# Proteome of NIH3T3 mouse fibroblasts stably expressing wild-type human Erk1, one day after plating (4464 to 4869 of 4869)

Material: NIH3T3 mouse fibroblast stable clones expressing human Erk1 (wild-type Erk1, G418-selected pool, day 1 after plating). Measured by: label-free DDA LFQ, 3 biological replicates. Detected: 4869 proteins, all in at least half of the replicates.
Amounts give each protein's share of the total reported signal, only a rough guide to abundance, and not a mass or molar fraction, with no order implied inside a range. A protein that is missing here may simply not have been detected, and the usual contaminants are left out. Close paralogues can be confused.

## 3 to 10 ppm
gene	protein
Abhd10	Palmitoyl-protein thioesterase ABHD10, mitochondrial
Abhd16a	Phosphatidylserine lipase ABHD16A
Abhd5	1-acylglycerol-3-phosphate O-acyltransferase ABHD5
Ackr3	Atypical chemokine receptor 3
Aen	Apoptosis-enhancing nuclease
Afap1	Actin filament-associated protein 1
Alcam	CD166 antigen
Alg9	Alpha-1,2-mannosyltransferase ALG9
Ankmy2	Ankyrin repeat and MYND domain-containing protein 2
Apobec3	DNA dC->dU-editing enzyme APOBEC-3
Araf	Serine/threonine-protein kinase A-Raf
Arfrp1	ADP-ribosylation factor-related protein 1
Arid1b	AT-rich interactive domain-containing protein 1B
Armcx2	Armadillo repeat-containing X-linked protein 2
B3galt6	Beta-1,3-galactosyltransferase 6
Baiap2l1	BAR/IMD domain-containing adapter protein 2-like 1
Baz1a	Bromodomain adjacent to zinc finger domain protein 1A
Bmi1/Pcgf2	Polycomb complex protein BMI-1
Brap	BRCA1-associated protein
Cab39l	Calcium-binding protein 39-like
Ccdc127	Coiled-coil domain-containing protein 127
Cd276	CD276 antigen
Cdkn1a	Cyclin-dependent kinase inhibitor 1
Clcn5/Clcn4	H(+)/Cl(-) exchange transporter 5
Clmp	CXADR-like membrane protein
Comp	Cartilage oligomeric matrix protein
Creb1	Cyclic AMP-responsive element-binding protein 1
Ctdsp1	Carboxy-terminal domain RNA polymerase II polypeptide A small phosphatase 1
Cyth3	Cytohesin-3
Dpp8	Dipeptidyl peptidase 8
Dusp12	Dual specificity protein phosphatase 12
Etnk1	Ethanolamine kinase 1
Extl2	Exostosin-like 2
Fblim1	Filamin-binding LIM protein 1
Gcc1	GRIP and coiled-coil domain-containing protein 1
Gorasp1	Golgi reassembly-stacking protein 1
Haus4	HAUS augmin-like complex subunit 4
Haus5	HAUS augmin-like complex subunit 5
Herpud1	Homocysteine-responsive endoplasmic reticulum-resident ubiquitin-like domain member 1 protein
Hif1an	Hypoxia-inducible factor 1-alpha inhibitor
Igf2	Insulin-like growth factor 2
Inip	SOSS complex subunit C
Ints8	Integrator complex subunit 8
Irgq	Immunity-related GTPase family Q protein
Irs1	Insulin receptor substrate 1
Itpr1	Inositol 1,4,5-trisphosphate-gated calcium channel ITPR1
Klf13	Krueppel-like factor 13
Lamb2	Laminin subunit beta-2
Lhfpl6	LHFPL tetraspan subfamily member 6 protein
Lpar1	Lysophosphatidic acid receptor 1
Lrrc20	Leucine-rich repeat-containing protein 20
Ly75	Lymphocyte antigen 75
Mars2	Methionine--tRNA ligase, mitochondrial
Med30	Mediator of RNA polymerase II transcription subunit 30
Med8	Mediator of RNA polymerase II transcription subunit 8
Mios	GATOR2 complex protein MIOS
Morc2a	ATPase MORC2A
Mphosph6	M-phase phosphoprotein 6
Mtmr12	Myotubularin-related protein 12
Myh7b	Myosin-7B
Naalad2	N-acetylated-alpha-linked acidic dipeptidase 2
Nckipsd	NCK-interacting protein with SH3 domain
Ndufaf1	Complex I intermediate-associated protein 30, mitochondrial
Nectin2	Nectin-2
Nfkbia	NF-kappa-B inhibitor alpha
Nit1	Deaminated glutathione amidase
Osbpl1a	Oxysterol-binding protein-related protein 1
Pask	PAS domain-containing serine/threonine-protein kinase
Pcbp4	Poly(rC)-binding protein 4
Pdrg1	p53 and DNA damage-regulated protein 1
Phf10	PHD finger protein 10
Pip4p1	Type 1 phosphatidylinositol 4,5-bisphosphate 4-phosphatase
Pnisr	Arginine/serine-rich protein PNISR
Pole2	DNA polymerase epsilon subunit 2
Prkcb	Protein kinase C beta type
Prmt6	Protein arginine N-methyltransferase 6
Qrsl1	Glutamyl-tRNA(Gln) amidotransferase subunit A, mitochondrial
Rab7b	Ras-related protein Rab-7b
Rap2c	Ras-related protein Rap-2c
Rbck1	RanBP-type and C3HC4-type zinc finger-containing protein 1
Rbis	Ribosomal biogenesis factor
Reep4	Receptor expression-enhancing protein 4
Rprd1a	Regulation of nuclear pre-mRNA domain-containing protein 1A
Rprd2	Regulation of nuclear pre-mRNA domain-containing protein 2
Setd1a	Histone-lysine N-methyltransferase SETD1A
Sin3b	Paired amphipathic helix protein Sin3b
Slc12a9	Solute carrier family 12 member 9
Slc35e1	Solute carrier family 35 member E1
Smarca2	SWI/SNF-related matrix-associated actin-dependent regulator of chromatin subfamily A member 2
Smyd3	Histone-lysine N-methyltransferase SMYD3
Spout1	28S rRNA (uridine-N(3))-methyltransferase
Stard4	StAR-related lipid transfer protein 4
Syf2	Pre-mRNA-splicing factor SYF2
Tbc1d10b	TBC1 domain family member 10B
Tdrd7	Tudor domain-containing protein 7
Telo2	Telomere length regulation protein TEL2 homolog
Ten1	CST complex subunit TEN1
Tgoln1/Tgoln2	Trans-Golgi network integral membrane protein 1
Tle3/Tle2/Tle1/…	Transducin-like enhancer protein 3
Tmem184b	Transmembrane protein 184B
Tmf1	TATA element modulatory factor
Traf7	E3 ubiquitin-protein ligase TRAF7
Triap1	TP53-regulated inhibitor of apoptosis 1
Wdr35	WD repeat-containing protein 35
Wwp1	NEDD4-like E3 ubiquitin-protein ligase WWP1
Xpo6	Exportin-6
Yes1	Tyrosine-protein kinase Yes
Zmiz1/Zmiz2	Zinc finger MIZ domain-containing protein 1
Znf385a	Zinc finger protein 385A

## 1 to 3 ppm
gene	protein
Abcd4	Lysosomal cobalamin transporter ABCD4
Abhd4	(Lyso)-N-acylphosphatidylethanolamine lipase
Ak5	Adenylate kinase isoenzyme 5
Ak6	Adenylate kinase isoenzyme 6
Alg3	Dol-P-Man:Man(5)GlcNAc(2)-PP-Dol alpha-1,3-mannosyltransferase
Anapc16	Anaphase-promoting complex subunit 16
Arfip2	Arfaptin-2
Arhgap22	Rho GTPase-activating protein 22
Arhgap28	Rho GTPase-activating protein 28
Arl6ip4	ADP-ribosylation factor-like protein 6-interacting protein 4
Atf1	Cyclic AMP-dependent transcription factor ATF-1
Atf7ip	Activating transcription factor 7-interacting protein 1
Atg2a	Autophagy-related protein 2 homolog A
Atg2b	Autophagy-related protein 2 homolog B
Atp6v0a2	V-type proton ATPase 116 kDa subunit a 2
Avl9	Late secretory pathway protein AVL9 homolog
Bcl10	B-cell lymphoma/leukemia 10
Bcl9l	B-cell CLL/lymphoma 9-like protein
Bmpr2	Bone morphogenetic protein receptor type-2
Bnip3l	BCL2/adenovirus E1B 19 kDa protein-interacting protein 3-like
Casp6	Caspase-6
Casp7	Caspase-7
Ccdc167	Coiled-coil domain-containing protein 167
Ccdc32	Coiled-coil domain-containing protein 32
Ccnh	Cyclin-H
Cdan1	Codanin-1
Cdc42ep2	Cdc42 effector protein 2
Cdc42ep4	Cdc42 effector protein 4
Cdc45	Cell division control protein 45 homolog
Chd1	Chromodomain-helicase-DNA-binding protein 1
Cln5	Bis(monoacylglycero)phosphate synthase CLN5
Cmtm7	CKLF-like MARVEL transmembrane domain-containing protein 7
Cog8	Conserved oligomeric Golgi complex subunit 8
Coprs	Coordinator of PRMT5 and differentiation stimulator
Coq5	2-methoxy-6-polyprenyl-1,4-benzoquinol methylase, mitochondrial
Csgalnact2	Chondroitin sulfate N-acetylgalactosaminyltransferase 2
Ctdsp2	Carboxy-terminal domain RNA polymerase II polypeptide A small phosphatase 2
Ctif	CBP80/20-dependent translation initiation factor
Cyld	Ubiquitin carboxyl-terminal hydrolase CYLD
Dctpp1	dCTP pyrophosphatase 1
Ddx55	ATP-dependent RNA helicase DDX55
Dglucy	D-glutamate cyclase, mitochondrial
Dhx33	ATP-dependent RNA helicase DHX33
Dock9	Dedicator of cytokinesis protein 9
Dym	Dymeclin
E2f4	Transcription factor E2F4
Edem3	ER degradation-enhancing alpha-mannosidase-like protein 3
Edil3	EGF-like repeat and discoidin I-like domain-containing protein 3
Ehmt1	Histone-lysine N-methyltransferase EHMT1
Ehmt2	Histone-lysine N-methyltransferase EHMT2
Ell	RNA polymerase II elongation factor ELL
Elp6	Elongator complex protein 6
Emilin1	EMILIN-1
Eml3	Echinoderm microtubule-associated protein-like 3
Enpp1	Ectonucleotide pyrophosphatase/phosphodiesterase family member 1
Ercc2	General transcription and DNA repair factor IIH helicase subunit XPD
Ercc3	General transcription and DNA repair factor IIH helicase/translocase subunit XPB
Espl1	Separin
Exd2	Exonuclease 3'-5' domain-containing protein 2
Exog	Nuclease EXOG, mitochondrial
Fam20a/Fam20c	Pseudokinase FAM20A
Fbxo21	F-box only protein 21
Fez1	Fasciculation and elongation protein zeta-1
Fhl1	Four and a half LIM domains protein 1
Foxj3	Forkhead box protein J3
Foxp1	Forkhead box protein P1
Fsaf1	40S small subunit processome assembly factor 1
Galns	N-acetylgalactosamine-6-sulfatase
Gas1	Growth arrest-specific protein 1
Gfm2	Ribosome-releasing factor 2, mitochondrial
Gpat3	Glycerol-3-phosphate acyltransferase 3
Gpatch4	G patch domain-containing protein 4
Gpr107	Protein GPR107
Gpr108	Protein GPR108
Gpsm1	G-protein-signaling modulator 1
Gpsm2	G-protein-signaling modulator 2
Grpel2	GrpE protein homolog 2, mitochondrial
Gsdme	Gasdermin-E
Gulp1	PTB domain-containing engulfment adapter protein 1
Gxylt1	Glucoside xylosyltransferase 1
H2-K1/H2-D1	H-2 class I histocompatibility antigen, K-K alpha chain
Haus1	HAUS augmin-like complex subunit 1
Hcfc2	Host cell factor 2
Hdac3	Histone deacetylase 3
Hdac8	Histone deacetylase 8
Hemk2	Methyltransferase HEMK2
Hspa12b	Heat shock 70 kDa protein 12B
Ibtk	Inhibitor of Bruton tyrosine kinase
Ifi35	Interferon-induced 35 kDa protein homolog
Ift74	Intraflagellar transport protein 74 homolog
Igfbp7	Insulin-like growth factor-binding protein 7
Ints9	Integrator complex subunit 9
Isca2	Iron-sulfur cluster assembly 2 homolog, mitochondrial
Itprip	Inositol 1,4,5-trisphosphate receptor-interacting protein
Ivns1abp	Influenza virus NS1A-binding protein homolog
Jund	Transcription factor JunD
Kif1b	Kinesin-like protein KIF1B
Klhdc4	Kelch domain-containing protein 4
Krit1	Krev interaction trapped protein 1
Lama4	Laminin subunit alpha-4
Leng8	Leukocyte receptor cluster member 8 homolog
Lgals8	Galectin-8
Lmbrd2	G-protein coupled receptor-associated protein LMBRD2
Loxl1	Lysyl oxidase homolog 1
Loxl4	Lysyl oxidase homolog 4
Lrig1	Leucine-rich repeats and immunoglobulin-like domains protein 1
Lrrc14	Leucine-rich repeat-containing protein 14
Lrrc8a	Volume-regulated anion channel subunit LRRC8A
LRWD1	Leucine-rich repeat and WD repeat-containing protein 1
Map2k7	Dual specificity mitogen-activated protein kinase kinase 7
Map3k7	Mitogen-activated protein kinase kinase kinase 7
Mapk8	Mitogen-activated protein kinase 8
Mcee	Methylmalonyl-CoA epimerase, mitochondrial
Mcrs1	Microspherule protein 1
Med12	Mediator of RNA polymerase II transcription subunit 12
Med19	Mediator of RNA polymerase II transcription subunit 19
Med22	Mediator of RNA polymerase II transcription subunit 22
Med4	Mediator of RNA polymerase II transcription subunit 4
Mef2d	Myocyte-specific enhancer factor 2D
Men1	Menin
Mettl21A	Protein N-lysine methyltransferase METTL21A
Mfsd1	Lysosomal dipeptide transporter MFSD1
Mindy3	Ubiquitin carboxyl-terminal hydrolase MINDY-3
Mmtag2	Multiple myeloma tumor-associated protein 2 homolog
Mrgbp	MRG/MORF4L-binding protein
Mrgprf	Mas-related G-protein coupled receptor member F
Mrtfa	Myocardin-related transcription factor A
Mtnd1	NADH-ubiquinone oxidoreductase chain 1
Mtnd4	NADH-ubiquinone oxidoreductase chain 4
N4bp1	NEDD4-binding protein 1
Nacc1	Nucleus accumbens-associated protein 1
Nbr1	Next to BRCA1 gene 1 protein
Nck2	Cytoplasmic protein NCK2
Ndufs4	NADH dehydrogenase [ubiquinone] iron-sulfur protein 4, mitochondrial
Ngly1	Peptide-N(4)-(N-acetyl-beta-glucosaminyl)asparagine amidase
Nhsl3	NHS-like protein 3
Nol8	Nucleolar protein 8
Nsmaf	Protein FAN
Ogfod3	2-oxoglutarate and iron-dependent oxygenase domain-containing protein 3
Orc2	Origin recognition complex subunit 2
Orc4	Origin recognition complex subunit 4
Osbpl5	Oxysterol-binding protein-related protein 5
Ovca2	Esterase OVCA2
Paip2b	Polyadenylate-binding protein-interacting protein 2B
Pak3	Serine/threonine-protein kinase PAK 3
Pank4	4'-phosphopantetheine phosphatase
Parg	Poly(ADP-ribose) glycohydrolase
Pars2	Probable proline--tRNA ligase, mitochondrial
Pclaf	PCNA-associated factor
Pdcd4	Programmed cell death protein 4
Pex13	Peroxisomal membrane protein PEX13
Pex6	Peroxisomal ATPase PEX6
Pgghg	Protein-glucosylgalactosylhydroxylysine glucosidase
Phaf1	Phagosome assembly factor 1
Phyhd1	Phytanoyl-CoA dioxygenase domain-containing protein 1
Pias2	E3 SUMO-protein ligase PIAS2
Pik3ca	Phosphatidylinositol 4,5-bisphosphate 3-kinase catalytic subunit alpha isoform
Pik3r1	Phosphatidylinositol 3-kinase regulatory subunit alpha
Pithd1	PITH domain-containing protein 1
Pold4	DNA polymerase delta subunit 4
Polr1f	DNA-directed RNA polymerase I subunit RPA43
Polr1h	DNA-directed RNA polymerase I subunit RPA12
Pomgnt1	Protein O-linked-mannose beta-1,2-N-acetylglucosaminyltransferase 1
Ppox	Protoporphyrinogen oxidase
Prr11	Proline-rich protein 11
Pyroxd1	Pyridine nucleotide-disulfide oxidoreductase domain-containing protein 1
Q91WE4	UPF0729 protein C18orf32 homolog
Q922M7	Ashwin
Q9CYI0	Protein Njmu-R1
Rabgap1l	Rab GTPase-activating protein 1-like
Rabif	Guanine nucleotide exchange factor MSS4
Rad9a	Cell cycle checkpoint control protein RAD9A
Rapgef2	Rap guanine nucleotide exchange factor 2
Rbl1	Retinoblastoma-like protein 1
Rbsn	Rabenosyn-5
Rcbtb2	RCC1 and BTB domain-containing protein 2
Rftn2	Raftlin-2
Ring1	E3 ubiquitin-protein ligase RING1
Riok3	Serine/threonine-protein kinase RIO3
Rmc1	Regulator of MON1-CCZ1 complex
Rmdn1	Regulator of microtubule dynamics protein 1
Rnaseh2b	Ribonuclease H2 subunit B
Rnf25	E3 ubiquitin-protein ligase RNF25
Rngtt	mRNA-capping enzyme
Rpusd4	Pseudouridylate synthase RPUSD4, mitochondrial
Rufy2	RUN and FYVE domain-containing protein 2
Sap130	Histone deacetylase complex subunit SAP130
Sass6	Spindle assembly abnormal protein 6 homolog
Scd2/Scd3	Stearoyl-CoA desaturase 2
Sec22a	Vesicle-trafficking protein SEC22a
Septin6	Septin-6
Sgpp1	Sphingosine-1-phosphate phosphatase 1
Slc25a20	Mitochondrial carnitine/acylcarnitine carrier protein
Slc30a4	Probable proton-coupled zinc antiporter SLC30A4
Slc30a9	Proton-coupled zinc antiporter SLC30A9, mitochondrial
Slc39a10	Zinc transporter ZIP10
Slc4a7	Sodium bicarbonate cotransporter 3
Sod3	Extracellular superoxide dismutase [Cu-Zn]
Spns1	Protein spinster homolog 1
Spp1	Osteopontin
Ssna1	Microtubule nucleation factor SSNA1
Stard13	StAR-related lipid transfer protein 13
Stat5a	Signal transducer and activator of transcription 5A
Steep1	STING ER exit protein
Stim2	Stromal interaction molecule 2
Sting1	Stimulator of interferon genes protein
Stk4	Serine/threonine-protein kinase 4
Sufu	Suppressor of fused homolog
Syk	Tyrosine-protein kinase SYK
Taf10	Transcription initiation factor TFIID subunit 10
Taf5l	TAF5-like RNA polymerase II p300/CBP-associated factor-associated factor 65 kDa subunit 5L
Tbc1d13	TBC1 domain family member 13
Tbc1d24	TBC1 domain family member 24
Tbc1d2b	TBC1 domain family member 2B
Tbce	Tubulin-specific chaperone E
Tcaf1	TRPM8 channel-associated factor 1
Tcaf2	TRPM8 channel-associated factor 2
Tdp1	Tyrosyl-DNA phosphodiesterase 1
Tead1/Tead3	Transcriptional enhancer factor TEF-1
Tep1	Telomerase protein component 1
Terf2	Telomeric repeat-binding factor 2
Tfcp2	Alpha-globin transcription factor CP2
Tgs1	Trimethylguanosine synthase
Thap11	THAP domain-containing protein 11
Tmem161a	Transmembrane protein 161A
Tmem41a	Transmembrane protein 41A
Tox4/Tox3/Tox	TOX high mobility group box family member 4
Traf2	TNF receptor-associated factor 2
Trappc6a	Trafficking protein particle complex subunit 6A
Trappc9	Trafficking protein particle complex subunit 9
Trim24	Transcription intermediary factor 1-alpha
Trim26	Tripartite motif-containing protein 26
Trpc4ap	Short transient receptor potential channel 4-associated protein
Trub1	Pseudouridylate synthase TRUB1
Tsc1	Hamartin
Tsc22d4	TSC22 domain family protein 4
Ttyh2	Protein tweety homolog 2
Tubgcp6	Gamma-tubulin complex component 6
Tvp23b	Golgi apparatus membrane protein TVP23 homolog B
Txndc15	Thioredoxin domain-containing protein 15
Txnip	Thioredoxin-interacting protein
Ubac1	Ubiquitin-associated domain-containing protein 1
Ubap1	Ubiquitin-associated protein 1
Ube2a	Ubiquitin-conjugating enzyme E2 A
Ubp1	Upstream-binding protein 1
Ugt1a7	UDP-glucuronosyltransferase 1A7
Upp1	Uridine phosphorylase 1
Urb1	Nucleolar pre-ribosomal-associated protein 1
Vipas39	Spermatogenesis-defective protein 39 homolog
Vldlr	Very low-density lipoprotein receptor
Vps37a	Vacuolar protein sorting-associated protein 37A
Vps39	Vam6/Vps39-like protein
Wdr47	WD repeat-containing protein 47
Wdr7	WD repeat-containing protein 7
Wwp2	NEDD4-like E3 ubiquitin-protein ligase WWP2
Zbed6	Zinc finger BED domain-containing protein 6
Zcrb1	Zinc finger CCHC-type and RNA-binding motif-containing protein 1
Zdhhc13	Palmitoyltransferase ZDHHC13
Zfand2b	AN1-type zinc finger protein 2B
Zfand5	AN1-type zinc finger protein 5
Zfhx4	Zinc finger homeobox protein 4

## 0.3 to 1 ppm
gene_name	protein
Actr6	Actin-related protein 6
Atf2	Cyclic AMP-dependent transcription factor ATF-2
Brms1l	Breast cancer metastasis-suppressor 1-like protein
Bub1	Mitotic checkpoint serine/threonine-protein kinase BUB1
Cdkal1	Threonylcarbamoyladenosine tRNA methylthiotransferase
Cgas	Cyclic GMP-AMP synthase
Cradd	Death domain-containing protein CRADD
Dctd	Deoxycytidylate deaminase
Ddx59	Probable ATP-dependent RNA helicase DDX59
Dtx2	Probable E3 ubiquitin-protein ligase DTX2
Gdpd1	Lysophospholipase D GDPD1
Get1	Guided entry of tail-anchored proteins factor 1
Ift80	Intraflagellar transport protein 80 homolog
Katna1	Katanin p60 ATPase-containing subunit A1
Kifc3	Kinesin-like protein KIFC3
Maff	Transcription factor MafF
Magi3	Membrane-associated guanylate kinase, WW and PDZ domain-containing protein 3
Mb21d2	Nucleotidyltransferase MB21D2
Mocs1	Molybdenum cofactor biosynthesis protein 1
Pi4k2b	Phosphatidylinositol 4-kinase type 2-beta
Ppp2r5b	Serine/threonine-protein phosphatase 2A 56 kDa regulatory subunit beta isoform
Rab3ip	Rab-3A-interacting protein
Rbm45	RNA-binding protein 45
Rgs20	Regulator of G-protein signaling 20
Rmnd5a	E3 ubiquitin-protein ligase RMND5A
Rtn4ip1	NAD(P)H oxidoreductase RTN4IP1, mitochondrial
Sash1	SAM and SH3 domain-containing protein 1
Scrn3	Secernin-3
Spin1	Spindlin-1
Tmem45a	Transmembrane protein 45A
Trit1	tRNA dimethylallyltransferase
Tsen54	tRNA-splicing endonuclease subunit Sen54
Ube3b	Ubiquitin-protein ligase E3B
Ufsp1	Ufm1-specific protease 1
Usb1	U6 snRNA phosphodiesterase 1

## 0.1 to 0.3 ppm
gene	protein
Mt2	Metallothionein-2